Homo sapiens RAB39B Ras-related protein Rab-39B

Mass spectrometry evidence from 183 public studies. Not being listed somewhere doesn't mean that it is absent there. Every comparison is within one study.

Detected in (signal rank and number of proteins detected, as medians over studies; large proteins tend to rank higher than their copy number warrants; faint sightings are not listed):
- temporal lobe  rank 180 of 3800 (1 study)
- ovary  rank 160 of 2300 (1 study)
- occipital cortex  rank 230 of 3800 (1 study)
- parietal cortex  rank 230 of 3700 (1 study)
- placenta  rank 200 of 2500 (1 study)
- endometrium  rank 270 of 4000 (1 study)
- medulla oblongata  rank 240 of 2900 (1 study)
- adrenal gland  rank 260 of 3600 (1 study)
- appendix  rank 320 of 2000 (1 study)
- seminal vesicle  rank 340 of 1800 (1 study)
- anus  rank 500 of 2600 (1 study)
- tonsil  rank 600 of 2200 (1 study)
- prefrontal cortex  rank 1500 of 8500 (1 study)
- temporal cortex  rank 1200 of 4800 (2 studies, 980 to 1500)
- KCNR cells  rank 1700 of 8700 (1 study)
- iPSC-derived dopaminergic neurons  rank 1800 of 8800 (1 study)
- white matter  rank 960 of 2500 (4 studies, 110 to 1700)
- prostate  rank 1300 of 4700 (2 studies, 1000 to 1700)
- entorhinal cortex  rank 1400 of 4800 (1 study)
- cortical organoids  rank 1400 of 4900 (3 studies, 1400 to 2300)
- MAST109 cells  rank 2000 of 8700 (1 study)
- substantia nigra  rank 1500 of 5000 (2 studies, 1200 to 1800)
- MO3.13 cells  rank 900 of 1700 (1 study)
- perirhinal cortex  rank 1500 of 4900 (1 study)
- iPSC-derived midbrain dopaminergic neurons  rank 1900 of 6800 (2 studies, 1700 to 2000)
- thyroid  rank 1100 of 2200 (1 study)
- Mast97 cells  rank 2200 of 8700 (1 study)
- MCF7-TR cells  rank 1300 of 3100 (1 study)
- iPSC-derived neural cells  rank 2100 of 8300 (1 study)
- brainstem  rank 1500 of 4000 (1 study)
- CA1 region of hippocampus  rank 1800 of 5300 (1 study)
- midbrain organoids  rank 1900 of 6300 (1 study)
- induced neurons  rank 2100 of 7600 (3 studies, 1800 to 3300)
- frontal cortex  rank 1600 of 4100 (3 studies, 210 to 3700)
- MCF7 cells  rank 1500 of 3400 (9 studies, middle half 1300 to 2800)
- NCI-H660 cells  rank 2500 of 9500 (1 study)
- iPSC-derived neurons  rank 2200 of 6900 (5 studies, 1600 to 5100)
- cerebral cortex  rank 1900 of 4600 (4 studies, 1400 to 2200)
- cerebellum  rank 1700 of 3700 (4 studies, 220 to 1900)
- semen  rank 1200 of 1800 (1 study)
- CD8+ CAR-T cells  rank 2300 of 6400 (1 study)
- pheochromocytoma cells  rank 1800 of 3600 (1 study)
- LNCaP AI cells  rank 2400 of 6700 (1 study)
- pancreatic islets  rank 2500 of 6900 (1 study)
- dentate gyrus  rank 2100 of 4900 (1 study)
- olfactory bulb  rank 1800 of 3300 (1 study)
- premotor cortex  rank 1900 of 3700 (1 study)
- hippocampus  rank 2100 of 4700 (2 studies, 1900 to 2400)
- cerebral organoids  rank 2700 of 6800 (5 studies, 2100 to 3700)
- differentiated neural progenitor cells  rank 2600 of 5900 (1 study)
- iPSC-derived cortical neurons  rank 2600 of 5500 (2 studies, 1200 to 3900)
- CD4+ CAR-T cells  rank 2500 of 5100 (1 study)
- brain  rank 2500 of 5100 (3 studies, 280 to 3300)
- medulloblastoma tumor  rank 3300 of 8300 (1 study)
- neurons  rank 2800 of 5800 (1 study)
- brain organoids (Homo sapiens with Oropouche virus)  rank 2700 of 5200 (1 study)
- retinal pigment epithelium  rank 3200 of 7100 (1 study)
- middle temporal gyrus  rank 2200 of 3200 (1 study)
- embryoid bodies  rank 3700 of 9500 (1 study)
- sensorimotor cortex  rank 2200 of 3200 (1 study)
- NB1 cells  rank 3600 of 8300 (2 studies, 3200 to 4000)
- Purkinje cells  rank 2300 of 3400 (1 study)
- medulloblastoma  rank 3500 of 7700 (2 studies, 3200 to 3800)
- double-positive cells  rank 3100 of 5800 (1 study)
- LGG275 astrocytoma cells  rank 3000 of 5300 (1 study)
- SH-SY5Y cells  rank 3600 of 7500 (9 studies, middle half 2900 to 4000)
- iPSC-derived neuronal cells  rank 3700 of 7600 (1 study)
- CD4+ T cells  rank 3800 of 7700 (2 studies, 2800 to 4800)
- Jurkat cells  rank 3800 of 7500 (5 studies, 2000 to 5500)
- NBL-S cells  rank 2700 of 3900 (1 study)
- Ramos cells  rank 3600 of 6700 (2 studies, 3500 to 3600)
- craniopharyngioma  rank 3200 of 5300 (1 study)
- iPSC-derived astrocytes  rank 3400 of 6100 (2 studies, 2200 to 4700)
- pancreatic neuroendocrine neoplasm  rank 3700 of 7000 (1 study)
- T cells  rank 3300 of 5400 (1 study)
- 22Rv1 cells  rank 3800 of 7000 (2 studies, 2900 to 4600)
- T2 cells  rank 3100 of 4700 (1 study)
- NCI-H929 cells  rank 4200 of 8500 (1 study)
- iPSC-derived astrocytes (Homo sapiens with JC polyomavirus)  rank 4000 of 7600 (1 study)
- neural progenitor cells  rank 3800 of 6700 (2 studies, 3400 to 4100)
- telencephalic organoids  rank 3600 of 5900 (1 study)
- peripheral blood mononuclear cells  rank 3500 of 5500 (2 studies, 3300 to 3600)
- HT-1080 cells  rank 4400 of 8900 (1 study)
- VCaP cells  rank 3700 of 6300 (2 studies, 2900 to 4500)
- LNCaP cells  rank 3800 of 6400 (4 studies, 3100 to 6000)
- SW620 cells  rank 4200 of 7900 (1 study)
- SW480 cells  rank 4300 of 7900 (3 studies, 3900 to 5300)
- AMO-1 cells  rank 3500 of 5300 (1 study)
- HEK293 cells  rank 4100 of 6900 (4 studies, 2300 to 5200)
- HMy2.C1R cells  rank 4400 of 7700 (1 study)
- induced pluripotent stem cells  rank 4500 of 7900 (9 studies, middle half 3800 to 4800)
- anterior lens capsule  rank 3800 of 5500 (1 study)
- TT cells  rank 4700 of 8100 (1 study)
- T-ALL cells  rank 4500 of 7500 (1 study)
- MOLT-4 cells  rank 4100 of 6100 (1 study)
- embryonic stem cells  rank 5000 of 8900 (3 studies, 4900 to 5300)
- iPSC-derived cardiomyocytes  rank 5700 of 11000 (1 study)
- HEK293T cells  rank 4800 of 7600 (6 studies, 1800 to 5200)
- neural stem cells  rank 5000 of 8400 (2 studies, 3800 to 6300)
- BE(2)-C cells  rank 4700 of 7400 (1 study)
- RC-K8 cells  rank 4900 of 7800 (1 study)
- iPSC-derived macrophages  rank 5300 of 9100 (1 study)
- GAMG cells  rank 4500 of 6600 (1 study)
- mobilized peripheral blood CD34+ cells  rank 5100 of 8300 (1 study)
- U2OS cells  rank 5300 of 8700 (3 studies, 4100 to 5400)
- prostate cancer cells  rank 5200 of 8400 (2 studies, 4800 to 5700)
- DAOY cells  rank 4900 of 7000 (1 study)
- JJN-3 cells  rank 5500 of 8400 (1 study)
- LP-1 cells  rank 5400 of 8100 (1 study)
- COR-L24 cells  rank 5700 of 8500 (1 study)
- lymphoma cell lines  rank 5900 of 9100 (1 study)
- Merkel cell carcinoma xenograft tumor (Homo sapiens with Mus musculus)  rank 7000 of 11000 (1 study)

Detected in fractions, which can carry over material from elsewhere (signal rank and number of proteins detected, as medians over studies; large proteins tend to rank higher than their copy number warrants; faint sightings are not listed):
- NCCIT cells, membranes  rank 200 of 3400 (1 study)
- frontal cortex, extracellular matrix  rank 150 of 900 (1 study)
- HEK293T cells, REEP5-positive ER membrane vesicles  rank 320 of 3700 (1 study)
- SH-SY5Y cells, plasma membrane  rank 430 of 4600 (1 study)
- subventricular zone, extracellular matrix  rank 190 of 700 (1 study)
- NB-EBC1 cells, plasma membrane  rank 610 of 5000 (1 study)
- IMR-5 cells, plasma membrane  rank 770 of 4500 (1 study)
- NBL-S cells, plasma membrane  rank 850 of 4800 (1 study)
- HEK293T cells, SEC61b-positive ER membrane vesicles  rank 510 of 1700 (1 study)
- HEK293T cells, microsomes  rank 1100 of 6400 (1 study)
- neuroblastoma xenograft, plasma membrane  rank 900 of 4300 (1 study)
- NLF cells, plasma membrane  rank 960 of 4300 (1 study)
- brain white matter, myelin  rank 1100 of 4600 (1 study)
- angular gyrus, sarkosyl-insoluble fraction  rank 1700 of 7500 (1 study)
- NGP cells, plasma membrane  rank 1500 of 5500 (1 study)
- cerebral cortex, synaptoneurosomes  rank 1600 of 5400 (1 study)

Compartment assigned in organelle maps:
- endoplasmic reticulum (UniProt gives cell membrane and cytoplasmic vesicle membrane)  iNeurons, A549 cells
- Golgi apparatus, including endosome and lysosome  MCF7 cells, U251 cells

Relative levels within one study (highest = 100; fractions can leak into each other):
- central nervous system cancer cell lines 100, prostate cancer cell lines 96, soft tissue cancer cell lines 81, bone cancer cell lines 61, down to pleura cancer cell lines 9
- HCC1419 cells 100, MDA-MB-157 cells 89, MCF7 cells 72, CAL-51 cells 33, down to HCC38 cells 24
- SUM185PE cells 100, BT-549 cells 86, HCC1599 cells 57, MDA-MB-231 cells 50, down to MDA-MB-453 cells 41
- DND-41 cells 100, MOLT-14 cells 98, MN-60 cells 98, MOLT-13 cells 96, down to MOLT-16 cells 20
- induced pluripotent stem cells 100
- fractions of HEK293T cells: REEP5-positive ER membrane vesicles 100, microsomes 26, whole 11
- fractions of HEK293T cells: SEC61b-positive ER membrane vesicles 100, microsomes 34, whole 21

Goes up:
- 22Rv1 prostate cancer cells vs benign RWPE-1 cells, both in MEM [human 22Rv1 prostate cancer cells vs human RWPE-1 benign prostate epithelial cells]: quantified only in 22Rv1 (n=3)
- day 70 vs day 0 of differentiation [human cerebral organoids derived from stem cells]: 1.3-fold (n=4)
- day 120 vs day 0 of differentiation [human cerebral organoids derived from stem cells]: 1.3-fold (n=4)
- cortical organoids (IDMA medium) vs undifferentiated iPSCs [10-week cortical organoids differentiated from human induced pluripotent stem cells vs human induced pluripotent stem cells (UCLiOO017-A-1 line)]: 8.1-fold (n=3)
- cortical organoids (BrainPhys medium) vs undifferentiated iPSCs [10-week cortical organoids differentiated from human induced pluripotent stem cells vs human induced pluripotent stem cells (UCLiOO017-A-1 line)]: 8-fold (n=3)
- Torin plus ATR inhibitor vs Torin alone [cultured human cells (FamB set)]: 1.6-fold (n=4)
- 14 days of differentiation (PBS) vs undifferentiated [human neural stem cells differentiated in culture for 14 days vs human neural stem cells in culture]: 2.2-fold (n=3)
- 5 µM FRB44 vs untreated [patient-derived GNS166 glioma stem cells cultured as adherent neural stem cell cultures]: 2-fold (n=4)
- 5 µM FRB56 vs untreated [patient-derived GNS166 glioma stem cells cultured as adherent neural stem cell cultures]: 1.9-fold (n=4)
- Ngn2-induced neurons (18 days) vs hiPSCs [human hiPSC-derived Ngn2-induced neurons vs human hiPSCs]: 4.6-fold (n=2)
- day 10 vs day 0 of neuronal differentiation [H9 human embryonic stem cells differentiating into induced neurons by NGN2 induction]: 1.5-fold (n=2)
- day 12 vs day 0 of neuronal differentiation [H9 human embryonic stem cells differentiating into induced neurons by NGN2 induction]: 1.9-fold (n=2)
- 9 days of differentiation vs undifferentiated iPSCs [human iPSC-derived NGN2-induced glial-free excitatory neurons (igNeurons) differentiated from iPSCs]: 5.2-fold (n=3)
- day 40 neurons vs undifferentiated iPSCs [human iPSC-derived NGN2-induced glial-free excitatory neurons (igNeurons) differentiated from iPSCs]: 13-fold (n=3)
- day 7 of neuronal induction vs undifferentiated iPSCs [human iPSC-derived cells carrying doxycycline-inducible NGN2, cultured feeder-free]: 9.5-fold (n=3)
- day 14 of neuronal induction vs undifferentiated iPSCs [human iPSC-derived cells carrying doxycycline-inducible NGN2, cultured feeder-free]: 13-fold (n=3)
- iPSC 201B7 vs parental dermal fibroblasts [human induced pluripotent stem cells 201B7 vs human dermal fibroblasts HDF1388 in culture]: quantified only in iPSC (n=3)
- day 7 of neuronal differentiation vs undifferentiated iPSCs [human KOLF2.1J iPSCs differentiated into neurons in culture]: 2.3-fold (n=5)
- day 21 of neuronal differentiation vs undifferentiated iPSCs [human KOLF2.1J iPSCs differentiated into neurons in culture]: 2-fold (n=5)
- day 28 of neuronal differentiation vs undifferentiated iPSCs [human KOLF2.1J iPSCs differentiated into neurons in culture]: 3.5-fold (n=5)
- LNCaP prostate cancer cells vs benign RWPE-1 cells, both in MEM [human LNCaP prostate cancer cells vs human RWPE-1 benign prostate epithelial cells]: quantified only in LNCaP (n=3)
- compound T (48 h) vs DMSO [human LNCaP cells]: 3.2-fold (n=3)
- day 15 of differentiation vs day 0, wild type [human LUHMES cells differentiated towards neurons in culture]: quantified only in WT day 15 (n=3)
- large cell neuroendocrine carcinoma vs adenocarcinoma [early-stage non-small cell lung cancer tumours]: 1.9-fold (n=10)
- long-term estrogen-deprived (LTED) vs parental, both serum-starved and unstimulated [human MCF7 breast cancer cells]: 4.2-fold (n=3)
- tamoxifen-resistant (TAMR) vs parental, both serum-starved and unstimulated [human MCF7 breast cancer cells]: 1.9-fold (n=3)
- long-term estrogen-deprived (LTED) cells in their own estrogen-free medium vs parental cells in normal medium [human MCF7 breast cancer cells]: 7.4-fold (n=3)
- tamoxifen-resistant (TAMR) cells with 4-hydroxytamoxifen vs parental cells in normal medium [human MCF7 breast cancer cells]: 4-fold (n=3)
- long-term estrogen deprivation vs parental regular medium [human MCF7 breast cancer cells]: 4.7-fold (n=3)
- day 3 vs day 0 of neuronal induction, 2D culture [human ReNcell neural stem cells differentiated into neurons]: 1.6-fold (n=2)
- day 8 vs day 0 of neuronal induction, 2D culture [human ReNcell neural stem cells differentiated into neurons]: 1.8-fold (n=2)
- day 18 vs day 0 of neuronal induction, 2D culture [human ReNcell neural stem cells differentiated into neurons]: 2-fold (n=2)
- day 3 vs day 0 of neuronal induction, 3D culture [human ReNcell neural stem cells differentiated into neurons]: 1.3-fold (n=2); this study has 2 more such comparisons
- retinoic acid (7 days) vs vehicle [human SH-SY5Y neuroblastoma cells]: quantified only in RA 7 d (n=3)
- differentiated vs undifferentiated, wild type [human SH-SY5Y neuroblastoma cells]: 2.9-fold (n=3)
- retinoic acid in 10% FBS for 6 days vs undifferentiated [human SH-SY5Y neuroblastoma cells]: 1.5-fold (n=3)
- retinoic acid in 3% FBS for 6 days vs undifferentiated [human SH-SY5Y neuroblastoma cells]: 1.7-fold (n=3)
- differentiation for 10 days vs undifferentiated, wild type [human SH-SY5Y neuroblastoma cells]: 2.7-fold (n=3)
- CPSF6 knockdown vs non-silencing control, both at 39 °C [human U-2 OS osteosarcoma cells]: quantified only in CPSF6 KD 39 °C (n=4)
- EL133 vs DMSO [human U2OS cells]: 1.8-fold (n=4)
- Bardoxolone vs DMSO [human U2OS cells]: 1.9-fold (n=4)

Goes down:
- EBV infection (2 days) vs uninfected [primary B cells isolated from human peripheral blood and cultured]: 1.3-fold (n=3)
- EBV infection (4 days) vs uninfected [primary B cells isolated from human peripheral blood and cultured]: 1.9-fold (n=3)
- EBV infection (7 days) vs uninfected [primary B cells isolated from human peripheral blood and cultured]: 1.8-fold (n=3)
- EBV infection (14 days) vs uninfected [primary B cells isolated from human peripheral blood and cultured]: 1.9-fold (n=3)
- EBV infection (28 days) vs uninfected [primary B cells isolated from human peripheral blood and cultured]: 1.8-fold (n=3)
- embryoid bodies vs iPSCs [embryoid bodies differentiated from human hi12 iPSCs vs human hi12 induced pluripotent stem cells]: 1.5-fold (n=3)
- embryoid body differentiation vs undifferentiated stem cells [embryoid bodies differentiated from human HS980 embryonic stem cells vs human HS980 embryonic stem cells]: 2.3-fold (n=3)
- ATPAF1, ATPAF2 and FMC1 triple knockout vs wild type [mitoplasts from human HEK293 cells]: 1.7-fold (n=2)
- elesclomol with CuCl2 vs vehicle (DMSO) [human HT-1080 fibrosarcoma cells]: 1.3-fold (n=3)
- day 4 vs day 0 of neuronal differentiation [H9 human embryonic stem cells differentiating into induced neurons by NGN2 induction]: 1.3-fold (n=2)
- iPSC-derived endothelial cells (day 21) vs undifferentiated iPSCs [human iPSC-derived endothelial cells vs human induced pluripotent stem cells]: quantified only in iPSC (n=3)
- day 5 vs day 3 of doxycycline-induced NGN3 differentiation [human NGN3-inducible iPSC-derived neurons (NGN3m line) differentiated in culture]: quantified only in Day 3 (n=3)
- CL1-5 cell line vs CL1-0 cell line [membrane proteins from human lung adenocarcinoma cell lines]: quantified only in CL1-0 (n=3)
- ruxolitinib vs untreated, both in hypoxia (1% O2) [mitochondria isolated from human MCF-7 cells]: 6.3-fold
- 48 h after enzymatic dissociation vs undissociated monolayer [human induced pluripotent stem cell-derived retinal pigment epithelium monolayers]: 1.4-fold (n=3)
- VZV infection (22 h) vs uninfected [human SK-N-BE2 neuroblastoma cells]: quantified only in uninfected (n=4)
- TBXT-inhibiting DARPin D4 vs control DARPin E3_5, both with non-targeting sgRNA [human UM-Chor1 chordoma cells expressing Cas9]: 1.7-fold (n=3)

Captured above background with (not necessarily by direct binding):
- lysosomal APEX2 (LAMP1) vs cytosolic APEX2 (NES) [streptavidin pull-downs of APEX2-biotinylated proteins from human HEK293T cells]: 3-fold (n=3)
- late endosome/lysosome APEX2 (LAMTOR1) vs cytosolic APEX2 (NES) [streptavidin pull-downs of APEX2-biotinylated proteins from human HEK293T cells]: 2.9-fold (n=3)
- TOMM22-FLAG pull-down vs empty vector pull-down [anti-FLAG pull-downs from mitochondria of human HEK293T cells]: quantified only in TOMM22-FLAG (n=4)
- TOMM22-FLAG pull-down vs empty vector pull-down, both after tBu-PhoX crosslinking [anti-FLAG pull-downs from mitochondria of human HEK293T cells]: quantified only in TOMM22-FLAG crosslinked (n=5)

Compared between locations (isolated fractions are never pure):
- late vs early endosomes, infected without amphotericin B [Homo sapiens A549 cells]: 3.3-fold higher (n=3)
- density fraction 4 (endo-lysosomal-enriched EVs) vs fraction 1 (plasma membrane-enriched EVs) [extracellular vesicles isolated by density gradient from postmortem brain tissue of individuals with Alzheimer's disease]: 3.6-fold higher (n=8)
- density fraction 8 vs fraction 1 [extracellular vesicles isolated by density gradient from postmortem brain tissue of individuals with Alzheimer's disease]: 2.5-fold higher (n=5)
- membrane/organelle fraction vs cytosol, resting cells [Homo sapiens CD4+ T cells]: 3-fold higher (n=3)
- microsomes vs cell lysate [human HEK293T cells expressing cleavable epitope-tagged REEP5]: 2.3-fold higher (n=3)
- microsomes vs cell lysate [human HEK293T cells expressing cleavable epitope-tagged SEC61b]: 1.5-fold higher (n=3)
- HLE cells vs PH5CH hepatocytes [Homo sapiens]: 16-fold higher (n=3)
- HUVECs vs iPSCs [Homo sapiens]: quantified only in iPSC (n=3)
- neurites vs somata, wild-type ZNF804A [Homo sapiens iPSC-derived cortical neurons]: 1.8-fold higher (n=5)
- hSYN1::dTomato+ neurons vs SOX2::EGFP+ progenitors at day 60 [Homo sapiens]: 1.7-fold higher (n=3)
- hSYN1::dTomato+ neurons vs SOX2::EGFP+ progenitors at day 90 [Homo sapiens]: 2-fold higher (n=3)
- hSYN1::dTomato+ neurons vs SOX2::EGFP+ progenitors at day 120 [Homo sapiens]: 2-fold higher (n=3)
- islets vs exocrine tissue, non-pregnant [Homo sapiens]: 3.4-fold higher (n=6)

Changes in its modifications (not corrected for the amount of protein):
- K140 ubiquitination (GlyGly-Lys) (Q96DA2): SARS-CoV-2 infection (24 h) vs mock [human A549-ACE2 cells]: 2-fold higher (n=4)
- S200 phosphorylation (Q96DA2): 8 days vs 0 min of differentiation [human pluripotent stem cells differentiating into cerebral organoids]: 1.7-fold lower (n=4)